Cupriavidus necator asdA, Aminotransferase

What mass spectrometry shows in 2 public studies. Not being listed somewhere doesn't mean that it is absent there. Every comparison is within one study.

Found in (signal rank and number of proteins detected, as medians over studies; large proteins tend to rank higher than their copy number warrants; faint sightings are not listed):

• cultured cells: #800 of 4100 (1 study)

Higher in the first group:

• 5% CO2 vs 0.05% CO2 — Cupriavidus necator H16 strain 2071 autotrophic cultures — 8.5× (n=3)

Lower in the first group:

• dilution rate 0.25 per h vs 0.05 per h, both formate-limited — Cupriavidus necator H16 cells from substrate-limited chemostats — 4.3× (n=4)